== Gallus gallus WEE1 (Wee1-like protein kinase) ==

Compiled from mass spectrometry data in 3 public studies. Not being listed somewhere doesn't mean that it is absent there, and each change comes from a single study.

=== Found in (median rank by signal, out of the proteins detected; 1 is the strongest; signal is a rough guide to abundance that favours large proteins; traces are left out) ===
* bursa of Fabricius (Gallus gallus with Reticuloendotheliosis virus); #1300 of 5600 (1 study)
* DT40 cells; #3900 of 6100 (1 study)

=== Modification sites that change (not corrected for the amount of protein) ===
* S159+T167 phosphorylation (R4GJW5): chicken embryos (blastoderm); diapause (cold storage at 16 °C for about a week) vs fresh: 1.4-fold lower (n=3)